LOC111767503 (Tumor protein D52), Equus caballus [A0A9L0RBM9]

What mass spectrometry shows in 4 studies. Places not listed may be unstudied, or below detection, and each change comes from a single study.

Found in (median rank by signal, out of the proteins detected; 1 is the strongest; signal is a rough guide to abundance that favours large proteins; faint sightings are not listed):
endometrium — rank 460 of 2000 (1 study)
uterine fluid — rank 210 of 360 (1 study)
superficial digital flexor tendon — rank 1500 of 4600 (1 study)
deep digital flexor tendon — rank 1500 of 3900 (1 study)
common digital extensor tendon — rank 1600 of 3800 (1 study)
articular cartilage — rank 1500 of 3000 (1 study)